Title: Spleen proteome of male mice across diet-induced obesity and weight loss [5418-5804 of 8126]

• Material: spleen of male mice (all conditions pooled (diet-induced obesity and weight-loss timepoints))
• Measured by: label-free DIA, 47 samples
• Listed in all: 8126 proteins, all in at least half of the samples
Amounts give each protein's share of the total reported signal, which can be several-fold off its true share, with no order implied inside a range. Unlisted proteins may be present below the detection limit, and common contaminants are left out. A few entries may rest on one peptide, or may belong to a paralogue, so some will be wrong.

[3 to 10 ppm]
Gene	Protein name
Abcc1	Multidrug resistance-associated protein 1
Abhd4	(Lyso)-N-acylphosphatidylethanolamine lipase
Abitram	Protein Abitram
Abl2	Tyrosine-protein kinase ABL2
Ablim2	Actin-binding LIM protein 2
Abt1	Activator of basal transcription 1
Acot11	Acyl-coenzyme A thioesterase 11
Acy3	N-acyl-aromatic-L-amino acid amidohydrolase (carboxylate-forming)
Adat3	Probable inactive tRNA-specific adenosine deaminase-like protein 3
Adck1	AarF domain-containing protein kinase 1
Adgrf2	Adhesion G-protein coupled receptor F2
Adprm	Manganese-dependent ADP-ribose/CDP-alcohol diphosphatase
Akap10	A-kinase anchor protein 10, mitochondrial
Akr1c6	Estradiol 17 beta-dehydrogenase 5
Als2	Alsin
Amfr	E3 ubiquitin-protein ligase AMFR
Anapc7	Anaphase-promoting complex subunit 7
Angel2	Protein angel homolog 2
Ankrd27	Ankyrin repeat domain-containing protein 27
Ap3s2	AP-3 complex subunit sigma-2
Ap4s1	AP-4 complex subunit sigma-1
Ap5m1	AP-5 complex subunit mu-1
Aph1a	Gamma-secretase subunit APH-1A
Apoa2	Apolipoprotein A-II
Arfgap1	ADP-ribosylation factor GTPase-activating protein 1
Arfrp1	ADP-ribosylation factor-related protein 1
Arid2	AT-rich interactive domain-containing protein 2
Arl2bp	ADP-ribosylation factor-like protein 2-binding protein
Arrdc1	Arrestin domain-containing protein 1
Atp11c	Phospholipid-transporting ATPase 11C
Atp13a2	Polyamine-transporting ATPase 13A2
Atp6ap2	Renin receptor
Aven	Cell death regulator Aven
Bach2	Transcription regulator protein BACH2
Bckdk	Branched-chain alpha-ketoacid dehydrogenase kinase
Bcl2l1	Bcl-2-like protein 1
Bloc1s2	Biogenesis of lysosome-related organelles complex 1 subunit 2
Bod1l	Biorientation of chromosomes in cell division protein 1-like 1
Borcs7	BLOC-1-related complex subunit 7
Brd9	Bromodomain-containing protein 9
Bsdc1	BSD domain-containing protein 1
C1s1	Complement C1s-1 subcomponent
Calhm5	Calcium homeostasis modulator protein 5
Capn7	Calpain-7
Cc2d1a	Coiled-coil and C2 domain-containing protein 1A
Ccdc167	Coiled-coil domain-containing protein 167
Ccdc51	Mitochondrial potassium channel
Ccdc9	Coiled-coil domain-containing protein 9
Ccndbp1	Cyclin-D1-binding protein 1
Ccnt1	Cyclin-T1
Cdc27	Cell division cycle protein 27 homolog
Cep152	Centrosomal protein of 152 kDa
Cep57	Centrosomal protein of 57 kDa
Chac2	Putative glutathione-specific gamma-glutamylcyclotransferase 2
Chi3l1	Chitinase-3-like protein 1
Chml	Rab proteins geranylgeranyltransferase component A 2
Chuk	Inhibitor of nuclear factor kappa-B kinase subunit alpha
Cks2	Cyclin-dependent kinases regulatory subunit 2
Clcn3	H(+)/Cl(-) exchange transporter 3
Clk3	Dual specificity protein kinase CLK3
Cmc1	COX assembly mitochondrial protein homolog
COA4	Cytochrome c oxidase assembly factor 4 homolog, mitochondrial
Cobll1	Cordon-bleu protein-like 1
Cpm	Carboxypeptidase M
Cpn2	Carboxypeptidase N subunit 2
Crym	Ketimine reductase mu-crystallin
Csnk1g1	Casein kinase I isoform gamma-1
Cwc25	Pre-mRNA-splicing factor CWC25 homolog
Cyp1b1	Cytochrome P450 1B1
Cyp2d11	Cytochrome P450 2D11
Cyp2d26	Cytochrome P450 2D26
Cyp4v2	Cytochrome P450 4V2
Cyp51a1	Lanosterol 14-alpha demethylase
Dapk3	Death-associated protein kinase 3
Dcp1a	mRNA-decapping enzyme 1A
Ddhd1	Phospholipase DDHD1
Ddx10	Probable ATP-dependent RNA helicase DDX10
Ddx20	Probable ATP-dependent RNA helicase DDX20
Dgat1	Diacylglycerol O-acyltransferase 1
Dmxl1	DmX-like protein 1
Dnaaf5	Dynein axonemal assembly factor 5
Dnajc16	DnaJ homolog subfamily C member 16
Dnajc19	Mitochondrial import inner membrane translocase subunit TIM14
Donson	Protein downstream neighbor of Son
Dph1	2-(3-amino-3-carboxypropyl)histidine synthase subunit 1
Dph6	Diphthine--ammonia ligase
Dvl2	Segment polarity protein dishevelled homolog DVL-2
E2f4	Transcription factor E2F4
Ece1	Endothelin-converting enzyme 1
Efnb1	Ephrin-B1
Egfr	Epidermal growth factor receptor
Eif2d	Eukaryotic translation initiation factor 2D
Entpd5	Ectonucleoside triphosphate diphosphohydrolase 5
Epdr1	Mammalian ependymin-related protein 1
Epm2aip1	EPM2A-interacting protein 1
Epn2	Epsin-2
Epsti1	Epithelial-stromal interaction protein 1
Ets1	Protein C-ets-1
Fabp2	Fatty acid-binding protein, intestinal
Faim	Fas apoptotic inhibitory molecule 1
Fam114a1	Protein Noxp20
Fam234a	Protein FAM234A
Fam241a	Uncharacterized protein FAM241A
Fam32a	Protein FAM32A
Fam3a	Protein FAM3A
Fam76b	Protein FAM76B
Fam91a1	Protein FAM91A1
Fcf1	rRNA-processing protein FCF1 homolog
Fcrl1	Fc receptor-like protein 1
Fcrl5	Fc receptor-like protein 5
Fggy	FGGY carbohydrate kinase domain-containing protein
Fhip2a	FHF complex subunit HOOK interacting protein 2A
Fhit	Bis(5'-adenosyl)-triphosphatase
Frem1	FRAS1-related extracellular matrix protein 1
Gabpb2	GA-binding protein subunit beta-2
Gata1	Erythroid transcription factor
Gatad1	GATA zinc finger domain-containing protein 1
Gch1	GTP cyclohydrolase 1
Gja1	Gap junction alpha-1 protein
Glt8d1	Glycosyltransferase 8 domain-containing protein 1
Glyctk	Glycerate kinase
Gna12	Guanine nucleotide-binding protein subunit alpha-12
Gngt2	Guanine nucleotide-binding protein G(I)/G(S)/G(O) subunit gamma-T2
Gpatch11	G patch domain-containing protein 11
Gpr108	Protein GPR108
Gpr89	Golgi pH regulator
Grcc10	Protein C10
Grk5	G protein-coupled receptor kinase 5
Gstt4	Glutathione S-transferase theta-4
Gtf2e1	General transcription factor IIE subunit 1
Gtf2h2	General transcription factor IIH subunit 2
Gtpbp2	GTP-binding protein 2
Hace1	E3 ubiquitin-protein ligase HACE1
Hat1	Histone acetyltransferase type B catalytic subunit
Hdac6	Protein deacetylase HDAC6
Heatr6	HEAT repeat-containing protein 6
Hgh1	Protein HGH1 homolog
Hlcs	Biotin--protein ligase
Hmcn1	Hemicentin-1
Hmgcs1	Hydroxymethylglutaryl-CoA synthase, cytoplasmic
Hps5	BLOC-2 complex member HPS5
Hps6	BLOC-2 complex member HPS6
Hspa1l	Heat shock 70 kDa protein 1-like
Hus1	Checkpoint protein HUS1
Igf2r	Cation-independent mannose-6-phosphate receptor
Igh-VJ558	Ig heavy chain V region 108A
Iglc3	Ig lambda-3 chain C region
Igsf8	Immunoglobulin superfamily member 8
Ino80c	INO80 complex subunit C
Inpp4a	Inositol polyphosphate-4-phosphatase type I A
Ints12	Integrator complex subunit 12
Ints5	Integrator complex subunit 5
Ipo11	Importin-11
Irf2bp1	Interferon regulatory factor 2-binding protein 1
Iscu	Iron-sulfur cluster assembly enzyme ISCU
Isoc2b	Isochorismatase domain-containing protein 2B
Itfg1	T-cell immunomodulatory protein
Itga3	Integrin alpha-3
Itgb5	Integrin beta-5
Itgb7	Integrin beta-7
Itih5	Inter-alpha-trypsin inhibitor heavy chain H5
Jak3	Tyrosine-protein kinase JAK3
Jmjd6	Bifunctional arginine demethylase and lysyl-hydroxylase JMJD6
Kcnj10	ATP-sensitive inward rectifier potassium channel 10
Kifbp	KIF-binding protein
Kifc1	Kinesin-like protein KIFC1
Kin	DNA/RNA-binding protein KIN17
Klkb1	Plasma kallikrein
Lag3	Lymphocyte activation gene 3 protein
Lbp	Lipopolysaccharide-binding protein
Ldb3	LIM domain-binding protein 3
Lemd3	Inner nuclear membrane protein Man1
Lgals4	Galectin-4
Lrrc8a	Volume-regulated anion channel subunit LRRC8A
Madd	MAP kinase-activating death domain protein
Man1a2	Mannosyl-oligosaccharide 1,2-alpha-mannosidase IB
Mapda	N6-Methyl-AMP deaminase
Mbd1	Methyl-CpG-binding domain protein 1
Mbl2	Mannose-binding protein C
Mcee	Methylmalonyl-CoA epimerase, mitochondrial
Med15	Mediator of RNA polymerase II transcription subunit 15
Med19	Mediator of RNA polymerase II transcription subunit 19
Med22	Mediator of RNA polymerase II transcription subunit 22
Med27	Mediator of RNA polymerase II transcription subunit 27
Mfn1	Mitofusin-1
Mfsd2b	Sphingosine-1-phosphate transporter MFSD2B
Micu2	Calcium uptake protein 2, mitochondrial
Mitd1	MIT domain-containing protein 1
Mmgt1	ER membrane protein complex subunit 5
Mmtag2	Multiple myeloma tumor-associated protein 2 homolog
Mospd1	Motile sperm domain-containing protein 1
Mrpl48	Large ribosomal subunit protein mL48
Mrps26	Small ribosomal subunit protein mS26
Msmo1	Methylsterol monooxygenase 1
Mtmr14	Phosphatidylinositol-3,5-bisphosphate 3-phosphatase MTMR14
Mup18/Mup6/Mup11/…	Major urinary protein 18
Mvd	Diphosphomevalonate decarboxylase
Mvk	Mevalonate kinase
Naa11	N-alpha-acetyltransferase 11
Nars2	Asparaginyl-tRNA synthetase
Ncoa3	Nuclear receptor coactivator 3
Ndel1	Nuclear distribution protein nudE-like 1
Ndst1	Bifunctional heparan sulfate N-deacetylase/N-sulfotransferase 1
Ndufaf7	Protein arginine methyltransferase NDUFAF7, mitochondrial
Nectin2	Nectin-2
Nedd9	Enhancer of filamentation 1
Nenf	Neudesin
Nlrc4	NLR family CARD domain-containing protein 4
Nob1	RNA-binding protein NOB1
Ntmt1	N-terminal Xaa-Pro-Lys N-methyltransferase 1
Nubpl	Iron-sulfur cluster transfer protein NUBPL
Nudt7	Peroxisomal coenzyme A diphosphatase NUDT7
Oas3	2'-5'-oligoadenylate synthase 3
Ocrl	Inositol polyphosphate 5-phosphatase OCRL
Ogg1	N-glycosylase/DNA lyase
Olfm4	Olfactomedin-4
Otof	Otoferlin
P01674	Ig kappa chain V-III region PC 2154
Padi4	Protein-arginine deiminase type-4
Parp12	Protein mono-ADP-ribosyltransferase PARP12
Pars2	Probable proline--tRNA ligase, mitochondrial
Pcid2	PCI domain-containing protein 2
Pdgfrb	Platelet-derived growth factor receptor beta
Pdk2	[Pyruvate dehydrogenase (acetyl-transferring)] kinase isozyme 2, mitochondrial
Pdxp	Chronophin
Peak1	Inactive tyrosine-protein kinase PEAK1
Phaf1	Phagosome assembly factor 1
Phc2	Polyhomeotic-like protein 2
Phf1	PHD finger protein 1
Phf10	PHD finger protein 10
Phf23	PHD finger protein 23
Pi4kb	Phosphatidylinositol 4-kinase beta
Pigx	GPI alpha-1,4-mannosyltransferase I, stabilizing subunit
Pik3ca	Phosphatidylinositol 4,5-bisphosphate 3-kinase catalytic subunit alpha isoform
Pik3cb	Phosphatidylinositol 4,5-bisphosphate 3-kinase catalytic subunit beta isoform
Pik3r5	Phosphoinositide 3-kinase regulatory subunit 5
Pir	Pirin
Pisd	Phosphatidylserine decarboxylase proenzyme, mitochondrial
Pkhd1l1	Fibrocystin-L
Plekha6	Pleckstrin homology domain-containing family A member 6
Plod3	Multifunctional procollagen lysine hydroxylase and glycosyltransferase LH3
Pnisr	Arginine/serine-rich protein PNISR
Pnliprp2	Pancreatic lipase-related protein 2
Pnpla7	Patatin-like phospholipase domain-containing protein 7
Ppfia2	Liprin-alpha-2
Ppp2r2d	Serine/threonine-protein phosphatase 2A 55 kDa regulatory subunit B delta isoform
Ppp2r5b	Serine/threonine-protein phosphatase 2A 56 kDa regulatory subunit beta isoform
Ppp3cc	Serine/threonine-protein phosphatase 2B catalytic subunit gamma isoform
Ppp6r2	Serine/threonine-protein phosphatase 6 regulatory subunit 2
Prdm10	PR domain zinc finger protein 10
Prim1	DNA primase small subunit
Prkch	Protein kinase C eta type
Prnp	Major prion protein
Pros1	Vitamin K-dependent protein S
Ptcd2	Pentatricopeptide repeat-containing protein 2, mitochondrial
Ptpmt1	Phosphatidylglycerophosphatase and protein-tyrosine phosphatase 1
Pus3	tRNA pseudouridine(38/39) synthase
Q3U6N9	UPF0488 protein C8orf33 homolog
Q9CRW3	UPF0538 protein C2orf76 homolog
Qtrt2	Queuine tRNA-ribosyltransferase accessory subunit 2
Rab19	Ras-related protein Rab-19
Rab20	Ras-related protein Rab-20
Rab23	Ras-related protein Rab-23
Rab33b	Ras-related protein Rab-33B
Rab34	Ras-related protein Rab-34
Rabepk	Rab9 effector protein with kelch motifs
Rap1gap2	Rap1 GTPase-activating protein 2
Rap2a	Ras-related protein Rap-2a
Rbm19	Probable RNA-binding protein 19
Rbm4	RNA-binding protein 4
Rbm43	RNA-binding protein 43
Rdh16	Retinol dehydrogenase 16
Retreg2	Reticulophagy regulator 2
Rfk	Riboflavin kinase
Rilpl2	RILP-like protein 2
Ripk2	Receptor-interacting serine/threonine-protein kinase 2
Rnaseh1	Ribonuclease H1
Rnf185	E3 ubiquitin-protein ligase RNF185
Rnf31	E3 ubiquitin-protein ligase RNF31
Rpusd2	Pseudouridylate synthase RPUSD2
Rrp15	RRP15-like protein
Rtf2	Replication termination factor 2
Rtp4	Receptor-transporting protein 4
Rwdd4	RWD domain-containing protein 4
Rxrb	Retinoic acid receptor RXR-beta
S1pr1	Sphingosine 1-phosphate receptor 1
Samd9l	Sterile alpha motif domain-containing protein 9-like
Saysd1	SAYSvFN domain-containing protein 1
Scd1	Acyl-CoA desaturase 1
Sdf2	Stromal cell-derived factor 2
Sdf4	45 kDa calcium-binding protein
Sdhaf1	Succinate dehydrogenase assembly factor 1, mitochondrial
Serpina6	Corticosteroid-binding globulin
Serpinb2	Plasminogen activator inhibitor 2, macrophage
Sgk3	Serine/threonine-protein kinase Sgk3
Sh3bp2	SH3 domain-binding protein 2
Sigirr	Single Ig IL-1-related receptor
Siglec12	Sialic acid-binding Ig-like lectin 12
Sike1	Suppressor of IKBKE 1
Sirt5	NAD-dependent protein deacylase sirtuin-5, mitochondrial
Sit1	Signaling threshold-regulating transmembrane adapter 1
Slain2	SLAIN motif-containing protein 2
Slbp	Histone RNA hairpin-binding protein
Slc12a6	Solute carrier family 12 member 6
Slc25a30	Kidney mitochondrial carrier protein 1
Slc33a1	Acetyl-coenzyme A transporter 1
Slc35a3	UDP-N-acetylglucosamine transporter
Slc38a7	Sodium-coupled neutral amino acid transporter 7
Slc39a14	Metal cation symporter ZIP14
Slc39a7	Zinc transporter SLC39A7
Slc49a4	Solute carrier family 49 member 4
Slc7a6os	Probable RNA polymerase II nuclear localization protein SLC7A6OS
Slc7a8	Large neutral amino acids transporter small subunit 2
Slfn14	Protein SLFN14
Slu7	Pre-mRNA-splicing factor SLU7
Smcr8	Guanine nucleotide exchange protein SMCR8
Snip1	Smad nuclear-interacting protein 1
Snrnp27	U4/U6.U5 small nuclear ribonucleoprotein 27 kDa protein
Sp1	Transcription factor Sp1
Sparc	SPARC
Spart	Spartin
Spata13	Spermatogenesis-associated protein 13
Spin1	Spindlin-1
Spryd7	SPRY domain-containing protein 7
Stambp	STAM-binding protein
Steep1	STING ER exit protein
Stk11	Serine/threonine-protein kinase STK11
Stk39	STE20/SPS1-related proline-alanine-rich protein kinase
Stx17	Syntaxin-17
Sult1a1	Sulfotransferase 1A1
Supt7l	STAGA complex 65 subunit gamma
Suv39h1	Histone-lysine N-methyltransferase SUV39H1
Tab2	TGF-beta-activated kinase 1 and MAP3K7-binding protein 2
Taf6l	TAF6-like RNA polymerase II p300/CBP-associated factor-associated factor 65 kDa subunit 6L
Taf8	Transcription initiation factor TFIID subunit 8
Tcaf2	TRPM8 channel-associated factor 2
Tcf4	Transcription factor 4
Tdrd7	Tudor domain-containing protein 7
Tfb1m	Dimethyladenosine transferase 1, mitochondrial
Timmdc1	Complex I assembly factor TIMMDC1, mitochondrial
Tk1	Thymidine kinase, cytosolic
Tm6sf1	Transmembrane 6 superfamily member 1
Tmem120a	Transmembrane protein 120A
Tmem126b	Complex I assembly factor TMEM126B, mitochondrial
Tmem209	Transmembrane protein 209
Tmem230	Transmembrane protein 230
Tmtc3	Protein O-mannosyl-transferase TMTC3
Tnfaip2	Tumor necrosis factor alpha-induced protein 2
Tnip1	TNFAIP3-interacting protein 1
Top3b	DNA topoisomerase 3-beta-1
Traf5	TNF receptor-associated factor 5
Trafd1	TRAF-type zinc finger domain-containing protein 1
Trim3	Tripartite motif-containing protein 3
Trmt1	tRNA (guanine(26)-N(2))-dimethyltransferase
Trmt61a	tRNA (adenine(58)-N(1))-methyltransferase catalytic subunit TRMT61A
Tspan7	Tetraspanin-7
Ttc33	Tetratricopeptide repeat protein 33
Tulp3	Tubby-related protein 3
Tusc3	Dolichyl-diphosphooligosaccharide--protein glycosyltransferase subunit TUSC3
Ubl7	Ubiquitin-like protein 7
Ubr1	E3 ubiquitin-protein ligase UBR1
Ubr5	E3 ubiquitin-protein ligase UBR5
Ubr7	Putative E3 ubiquitin-protein ligase UBR7
Uck2	Uridine-cytidine kinase 2
Ugt1a6	UDP-glucuronosyltransferase 1A6
Uqcc5	Ubiquinol-cytochrome c reductase complex assembly factor 5
Usp16	Ubiquitin carboxyl-terminal hydrolase 16
Usp45	Ubiquitin carboxyl-terminal hydrolase 45
Usp48	Ubiquitin carboxyl-terminal hydrolase 48
Vars2	Valine--tRNA ligase, mitochondrial
Vps37c	Vacuolar protein sorting-associated protein 37C
Vps50	Syndetin
Vps8	Vacuolar protein sorting-associated protein 8 homolog
Wasl	Actin nucleation-promoting factor WASL
Wdr73	Integrator complex assembly factor WDR73
Wdr89	WD repeat-containing protein 89
Wnk3	Serine/threonine-protein kinase WNK3
Yap1	Transcriptional coactivator YAP1
Ythdc2	3'-5' RNA helicase YTHDC2
Zc2hc1a	Zinc finger C2HC domain-containing protein 1A
Zdhhc17	Palmitoyltransferase ZDHHC17
Zdhhc20	Palmitoyltransferase ZDHHC20
Zeb2	Zinc finger E-box-binding homeobox 2
Zfyve1	Zinc finger FYVE domain-containing protein 1
Zmynd11	Zinc finger MYND domain-containing protein 11
Znf511	Zinc finger protein 511
Znf830	Zinc finger protein 830